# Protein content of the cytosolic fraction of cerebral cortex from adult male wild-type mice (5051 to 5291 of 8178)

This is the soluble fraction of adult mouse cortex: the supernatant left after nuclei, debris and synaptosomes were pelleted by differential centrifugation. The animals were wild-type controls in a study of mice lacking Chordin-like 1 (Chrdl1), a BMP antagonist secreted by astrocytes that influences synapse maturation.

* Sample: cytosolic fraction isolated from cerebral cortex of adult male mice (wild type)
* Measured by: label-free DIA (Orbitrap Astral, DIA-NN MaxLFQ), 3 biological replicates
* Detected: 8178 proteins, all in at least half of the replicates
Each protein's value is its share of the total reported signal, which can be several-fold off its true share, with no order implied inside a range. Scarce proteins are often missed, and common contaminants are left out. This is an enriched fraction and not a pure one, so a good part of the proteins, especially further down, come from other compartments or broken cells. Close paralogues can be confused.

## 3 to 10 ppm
* L-aminoadipate-semialdehyde dehydrogenase-phosphopantetheinyl transferase (Aasdhppt) [Q9CQF6]
* Serine/threonine-protein kinase LMTK1 (Aatk) [Q80YE4]
* ATP-binding cassette sub-family B member 10, mitochondrial (Abcb10) [Q9JI39]
* Broad substrate specificity ATP-binding cassette transporter ABCG2 (Abcg2) [Q7TMS5]
* Actin-binding LIM protein 3 (Ablim3) [Q69ZX8]
* Uncharacterized aarF domain-containing protein kinase 5 (Adck5) [Q80V03]
* Manganese-dependent ADP-ribose/CDP-alcohol diphosphatase (Adprm) [Q99KS6]
* GDP-Man:Man(3)GlcNAc(2)-PP-Dol alpha-1,2-mannosyltransferase (Alg11) [Q3TZM9]
* Dolichyl-phosphate beta-glucosyltransferase (Alg5) [Q9DB25]
* Protein AMN1 homolog (Amn1) [B8JKV0]
* Anaphase-promoting complex subunit 7 (Anapc7) [Q9WVM3]
* Ankyrin repeat domain-containing protein 13C (Ankrd13c) [Q3UX43]
* Ankyrin repeat domain-containing protein 34B (Ankrd34b) [Q3UUF8]
* Ankyrin repeat domain-containing protein 46 (Ankrd46) [Q8BTZ5]
* AP-4 complex subunit beta-1 (Ap4b1) [Q9WV76]
* ADP-ribosylation factor GTPase-activating protein 3 (Arfgap3) [Q9D8S3]
* Rho GTPase-activating protein 33 (Arhgap33) [Q80YF9]
* Rho guanine nucleotide exchange factor 28 (Arhgef28) [P97433]
* Set1/Ash2 histone methyltransferase complex subunit ASH2 (Ash2l) [Q91X20]
* ATPase inhibitor, mitochondrial (Atp5if1) [O35143]
* Ataxin-3 (Atxn3) [Q9CVD2]
* Beta-2-microglobulin (B2m) [P01887]
* Beta-1,3-glucosyltransferase (B3glct) [Q8BHT6]
* BAG family molecular chaperone regulator 4 (Bag4) [Q8CI61]
* Branched-chain-amino-acid aminotransferase, mitochondrial (Bcat2) [O35855]
* Protein bicaudal D homolog 2 (Bicd2) [Q921C5]
* BCL2/adenovirus E1B 19 kDa protein-interacting protein 3 (Bnip3) [O55003]
* C2 domain-containing protein 2 (C2cd2) [E9Q3C1]
* Carbonic anhydrase 14 (Ca14) [Q9WVT6]
* CDK2-associated and cullin domain-containing protein 1 (Cacul1) [Q8R0X2]
* Cullin-associated NEDD8-dissociated protein 2 (Cand2) [Q6ZQ73]
* Cyclin-T1 (Ccnt1) [Q9QWV9]
* CD151 antigen (Cd151) [O35566]
* Parafibromin (Cdc73) [Q8JZM7]
* Ceramide synthase 2 (Cers2) [Q924Z4]
* Ceramide synthase 4 (Cers4) [Q9D6J1]
* Putative glutathione-specific gamma-glutamylcyclotransferase 2 (Chac2) [Q9CQG1]
* Cytosolic iron-sulfur assembly component 2B (Ciao2b) [Q9D187]
* Calmin (Clmn) [Q8C5W0]
* CCR4-NOT transcription complex subunit 6-like (Cnot6l) [Q8VEG6]
* 2-methoxy-6-polyprenyl-1,4-benzoquinol methylase, mitochondrial (Coq5) [Q9CXI0]
* Ubiquinone biosynthesis monooxygenase COQ6, mitochondrial (Coq6) [Q8R1S0]
* Cleavage and polyadenylation specificity factor subunit 3 (Cpsf3) [Q9QXK7]
* Ceramide-1-phosphate transfer protein (Cptp) [Q8BS40]
* Capping protein-inhibiting regulator of actin dynamics (Cracd) [Q5PR69]
* Cryptochrome-2 (Cry2) [Q9R194]
* Chondroitin sulfate proteoglycan 4 (Cspg4) [Q8VHY0]
* Beta-catenin-like protein 1 (Ctnnbl1) [Q9CWL8]
* Procathepsin L (Ctsl) [P06797]
* Cullin-9 (Cul9) [Q80TT8]
* Disheveled-associated activator of morphogenesis 2 (Daam2) [Q80U19]
* Neuronal migration protein doublecortin (Dcx) [O88809]
* Dendrin (Ddn) [Q80TS7]
* DDRGK domain-containing protein 1 (Ddrgk1) [Q80WW9]
* Nucleolar RNA helicase 2 (Ddx21) [Q9JIK5]
* Dual specificity protein phosphatase 14 (Dusp14) [Q9JLY7]
* Cytoplasmic dynein 2 heavy chain 1 (Dync2h1) [Q45VK7]
* Zinc phosphodiesterase ELAC protein 1 (Elac1) [Q8VEB6]
* ER membrane protein complex subunit 4 (Emc4) [Q9CZX9]
* Echinoderm microtubule-associated protein-like 6 (Eml6) [Q5SQM0]
* Endoplasmic reticulum aminopeptidase 1 (Erap1) [Q9EQH2]
* Endoplasmic reticulum-Golgi intermediate compartment protein 2 (Ergic2) [Q9CR89]
* Glutamate-rich protein 5 (Erich5) [Q8K0S2]
* Endoplasmic reticulum metallopeptidase 1 (Ermp1) [Q3UVK0]
* Exosome complex component RRP41 (Exosc4) [Q921I9]
* Exosome complex exonuclease RRP42 (Exosc7) [Q9D0M0]
* Protein FAM210A (Fam210a) [Q8BGY7]
* Protein FAM81A (Fam81a) [Q3UXZ6]
* Fbxl18
* F-box only protein 33 (Fbxo33) [Q8VE08]
* F-box/WD repeat-containing protein 11 (Fbxw11) [Q5SRY7]
* Fermitin family homolog 3 (Fermt3) [Q8K1B8]
* FYVE, RhoGEF and PH domain-containing protein 4 (Fgd4) [Q91ZT5]
* Fibroblast growth factor receptor 3 (Fgfr3) [Q61851]
* Fibrinogen C domain-containing protein 1 (Fibcd1) [A2AV25]
* Focadhesin (Focad) [A2AKG8]
* Glutamate carboxypeptidase 2 (Folh1) [O35409]
* FERM domain-containing protein 8 (Frmd8) [Q3UFK8]
* FUN14 domain-containing protein 1 (Fundc1) [Q9DB70]
* FUN14 domain-containing protein 2 (Fundc2) [Q9D6K8]
* Lysosomal acid glucosylceramidase (Gba1) [P17439]
* Gem-associated protein 2 (Gemin2) [Q9CQQ4]
* G kinase-anchoring protein 1 (Gkap1) [Q9JMB0]
* Glycerate kinase (Glyctk) [Q8QZY2]
* Guanine nucleotide-binding protein G(I)/G(S)/G(O) subunit gamma-13 (Gng13) [Q9JMF3]
* Dihydroxyacetone phosphate acyltransferase (Gnpat) [P98192]
* Golgin subfamily A member 7 (Golga7) [Q91W53]
* Golgi SNAP receptor complex member 1 (Gosr1) [O88630]
* Glutathione S-transferase theta-2 (Gstt2) [Q61133]
* Histone H1.0 (H1-0) [P10922]
* H13
* Heat shock factor protein 1 (Hsf1) [P38532]
* Hydroxylysine kinase (Hykk) [Q5U5V2]
* Islet cell autoantigen 1-like protein (Ica1l) [Q3TY65]
* Intraflagellar transport protein 122 homolog (Ift122) [Q6NWV3]
* Intraflagellar transport protein 81 homolog (Ift81) [O35594]
* Immunoglobulin superfamily member 11 (Igsf11) [P0C673]
* Inafm2
* Iron-sulfur cluster assembly 1 homolog, mitochondrial (Isca1) [Q9D924]
* Integrin beta-5 (Itgb5) [O70309]
* Itpkb
* Junctophilin-4 (Jph4) [Q80WT0]
* Potassium voltage-gated channel subfamily A member 6 (Kcna6) [Q61923]
* Voltage-gated potassium channel KCNC3 (Kcnc3) [Q63959]
* A-type voltage-gated potassium channel KCND3 (Kcnd3) [Q9Z0V1]
* BTB/POZ domain-containing protein KCTD6 (Kctd6) [Q8BNL5]
* Lysine-specific demethylase 5C (Kdm5c) [P41230]
* LIM and calponin homology domains-containing protein 1 (Limch1) [Q3UH68]
* LIM and senescent cell antigen-like-containing domain protein 1 (Lims1) [Q99JW4]
* Volume-regulated anion channel subunit LRRC8C (Lrrc8c) [Q8R502]
* Leucine-rich repeat and transmembrane domain-containing protein 2 (Lrtm2) [Q8BGX3]
* Leucine zipper putative tumor suppressor 3 (Lzts3) [A2AHG0]
* Melanoma-associated antigen E1 (Magee1) [Q6PCZ4]
* Membrane-associated guanylate kinase, WW and PDZ domain-containing protein 3 (Magi3) [Q9EQJ9]
* Protein MANBAL (Manbal) [Q9D8X0]
* Mitogen-activated protein kinase kinase kinase kinase 5 (Map4k5) [Q8BPM2]
* Methylmalonyl-CoA epimerase, mitochondrial (Mcee) [Q9D1I5]
* Mucolipin-1 (Mcoln1) [Q99J21]
* MAM domain-containing glycosylphosphatidylinositol anchor protein 2 (Mdga2) [P60755]
* Tyrosine-protein kinase Mer (Mertk) [Q60805]
* MICOS complex subunit MIC13 (Micos13) [Q8R404]
* Mitoguardin 1 (Miga1) [Q4QQM5]
* Mitoguardin 2 (Miga2) [Q8BK03]
* Large ribosomal subunit protein uL18m (Mrpl18) [Q9CQL5]
* Large ribosomal subunit protein bL19m (Mrpl19) [Q9D338]
* Large ribosomal subunit protein uL2m (Mrpl2) [Q9D773]
* Large ribosomal subunit protein mL37 (Mrpl37) [Q921S7]
* Small ribosomal subunit protein bS21m (Mrps21) [P58059]
* Small ribosomal subunit protein mS33 (Mrps33) [Q9D2R8]
* Small ribosomal subunit protein bS6m (Mrps6) [P58064]
* Small ribosomal subunit protein uS9m (Mrps9) [Q9D7N3]
* Myosin light chain 4 (Myl4) [P09541]
* N-acylethanolamine-hydrolyzing acid amidase (Naaa) [Q9D7V9]
* Nuclear receptor coactivator 5 (Ncoa5) [Q91W39]
* NADH dehydrogenase [ubiquinone] flavoprotein 3, mitochondrial (Ndufv3) [Q8BK30]
* Serine/threonine-protein kinase Nek7 (Nek7) [Q9ES74]
* Merlin (Nf2) [P46662]
* Nuclear factor of activated T-cells 5 (Nfat5) [Q9WV30]
* NFU1 iron-sulfur cluster scaffold homolog, mitochondrial (Nfu1) [Q9QZ23]
* Nucleolar protein 16 (Nop16) [Q9CPT5]
* Carboxyl-terminal PDZ ligand of neuronal nitric oxide synthase protein (Nos1ap) [Q9D3A8]
* Nitric oxide synthase-interacting protein (Nosip) [Q9D6T0]
* Neuronal pentraxin-2 (Nptx2) [O70340]
* Nuclear pore complex protein Nup133 (Nup133) [Q8R0G9]
* Nucleoporin NUP188 (Nup188) [Q6ZQH8]
* Nucleoporin Nup37 (Nup37) [Q9CWU9]
* Protein orai-2 (Orai2) [Q8BH10]
* OTU domain-containing protein 4 (Otud4) [B2RRE7]
* OTU domain-containing protein 7A (Otud7a) [Q8R554]
* Mitochondrial import inner membrane translocase subunit TIM16 (Pam16) [Q9CQV1]
* Poly(A)-specific ribonuclease PARN (Parn) [Q8VDG3]
* Pre-B-cell leukemia transcription factor 1 (Pbx1) [P41778]
* Phosphatidylcholine transfer protein (Pctp) [P53808]
* 28 kDa heat- and acid-stable phosphoprotein (Pdap1) [Q3UHX2]
* Proenkephalin-A (Penk) [P22005]
* Prefoldin subunit 6 (Pfdn6) [Q03958]
* Protein-glucosylgalactosylhydroxylysine glucosidase (Pgghg) [Q8BP56]
* Geranylgeranyl transferase type-1 subunit beta (Pggt1b) [Q8BUY9]
* Phosphoglucomutase-like protein 5 (Pgm5) [Q8BZF8]
* PI-PLC X domain-containing protein 2 (Plcxd2) [B2RXA1]
* Perilipin-4 (Plin4) [O88492]
* Phospholipid phosphatase 4 (Plpp4) [Q0VBU9]
* RNA-binding protein PNO1 (Pno1) [Q9CPS7]
* Patatin-like phospholipase domain-containing protein 6 (Pnpla6) [Q3TRM4]
* Calcium-independent phospholipase A2-gamma (Pnpla8) [Q8K1N1]
* GDP-fucose protein O-fucosyltransferase 2 (Pofut2) [Q8VHI3]
* Polymerase delta-interacting protein 3 (Poldip3) [Q8BG81]
* DNA-directed RNA polymerases I and III subunit RPAC1 (Polr1c) [P52432]
* Peptidyl-prolyl cis-trans isomerase E (Ppie) [Q9QZH3]
* Protein phosphatase 1 regulatory subunit 14B (Ppp1r14b) [Q62084]
* Serine/threonine-protein phosphatase 2B catalytic subunit gamma isoform (Ppp3cc) [P48455]
* Protein phosphatase PTC7 homolog (Pptc7) [Q6NVE9]
* Phosphatidylinositol 3,4,5-trisphosphate-dependent Rac exchanger 2 protein (Prex2) [Q3LAC4]
* Proline dehydrogenase 1, mitochondrial (Prodh) [Q9WU79]
* Pre-mRNA-processing factor 39 (Prpf39) [Q8K2Z2]
* Proteasome subunit beta type-8 (Psmb8) [P28063]
* Receptor-type tyrosine-protein phosphatase U (Ptpru) [B1AUH1]
* R3H and coiled-coil domain-containing protein 1 (R3hcc1) [Q8BSI6]
* Ras-related protein Rab-26 (Rab26) [Q504M8]
* Ral GTPase-activating protein subunit alpha-2 (Ralgapa2) [A3KGS3]
* Probable arginine--tRNA ligase, mitochondrial (Rars2) [Q3U186]
* Ras GTPase-activating protein 2 (Rasa2) [P58069]
* E3 ubiquitin-protein ligase RING1 (Ring1) [O35730]
* E3 ubiquitin ligase Rnf121 (Rnf121) [Q8R1Z9]
* E3 ubiquitin-protein ligase RNF181 (Rnf181) [Q9CY62]
* E3 ubiquitin-protein ligase RNF34 (Rnf34) [Q99KR6]
* Roundabout homolog 1 (Robo1) [O89026]
* RNA polymerase II-associated protein 1 (Rpap1) [Q80TE0]
* RRP12-like protein (Rrp12) [Q6P5B0]
* Thialysine N-epsilon-acetyltransferase (Sat2) [Q6P8J2]
* Secretogranin-2 (Scg2) [Q03517]
* Selenoprotein F (Selenof) [Q9ERR7]
* Semaphorin-4A (Sema4a) [Q62178]
* SH2 domain-containing adapter protein D (Shd) [O88834]
* Serine hydroxymethyltransferase, cytosolic (Shmt1) [P50431]
* Sedoheptulokinase (Shpk) [Q9D5J6]
* Solute carrier family 12 member 9 (Slc12a9) [Q99MR3]
* Urea transporter 1 (Slc14a1) [Q8VHL0]
* Sodium-dependent phosphate transporter 2 (Slc20a2) [Q80UP8]
* Mitochondrial dicarboxylate carrier (Slc25a10) [Q9QZD8]
* Nucleotide sugar transporter SLC35B4 (Slc35b4) [Q8CIA5]
* Solute carrier family 35 member F1 (Slc35f1) [Q8BGK5]
* Solute carrier organic anion transporter family member 1C1 (Slco1c1) [Q9ERB5]
* SNW domain-containing protein 1 (Snw1) [Q9CSN1]
* Sorting nexin-13 (Snx13) [Q6PHS6]
* Sorting nexin-7 (Snx7) [Q9CY18]
* Sperm-associated antigen 7 (Spag7) [Q7TNE3]
* Signal peptidase complex subunit 3 (Spcs3) [Q6ZWQ7]
* Signal recognition particle receptor subunit alpha (Srpra) [Q9DBG7]
* Single-stranded DNA-binding protein 3 (Ssbp3) [Q9D032]
* SH3 and cysteine-rich domain-containing protein 2 (Stac2) [Q8R1B0]
* Syntaxin-17 (Stx17) [Q9D0I4]
* Syntaxin-binding protein 2 (Stxbp2) [Q64324]
* TBC1 domain family member 14 (Tbc1d14) [Q8CGA2]
* TBC1 domain family member 4 (Tbc1d4) [Q8BYJ6]
* F-box-like/WD repeat-containing protein TBL1X (Tbl1x) [Q9QXE7]
* Telomere length regulation protein TEL2 homolog (Telo2) [Q9DC40]
* Trans-Golgi network integral membrane protein 1 (Tgoln1) [Q62313]
* Thyroid hormone receptor alpha (Thra) [P63058]
* Transmembrane protein 126A (Tmem126a) [Q9D8Y1]
* Transmembrane protein 160 (Tmem160) [Q9D938]
* Proton-transporting V-type ATPase complex assembly regulator TMEM9 (Tmem9) [Q9CR23]
* TOM1-like protein 1 (Tom1l1) [Q923U0]
* Trak2
* Three-prime repair exonuclease 1 (Trex1) [Q91XB0]
* Tumor suppressor candidate gene 1 protein homolog (Tusc1) [Q673H1]
* Speckle targeted PIP5K1A-regulated poly(A) polymerase (Tut1) [Q8R3F9]
* Thioredoxin-like protein 4A (Txnl4a) [P83877]
* Thioredoxin-like protein 4B (Txnl4b) [Q8BUH1]
* Ubiquitin-associated and SH3 domain-containing protein B (Ubash3b) [Q8BGG7]
* Protein unc-119 homolog A (Unc119) [Q9Z2R6]
* Protein unc-13 homolog B (Unc13b) [Q9Z1N9]
* Ubiquitin carboxyl-terminal hydrolase 29 (Usp29) [Q9ES63]
* Ubiquitin carboxyl-terminal hydrolase 38 (Usp38) [Q8BW70]
* Vacuolar protein sorting-associated protein 37B (Vps37b) [Q8R0J7]
* Vitronectin (Vtn) [P29788]
* WD repeat-containing protein 18 (Wdr18) [Q4VBE8]
* Integrator complex assembly factor WDR73 (Wdr73) [Q9CWR1]
* NEDD4-like E3 ubiquitin-protein ligase WWP1 (Wwp1) [Q8BZZ3]
* Threonylcarbamoyl-AMP synthase (Yrdc) [Q3U5F4]
* Zinc finger MIZ domain-containing protein 2 (Zmiz2) [Q8CIE2]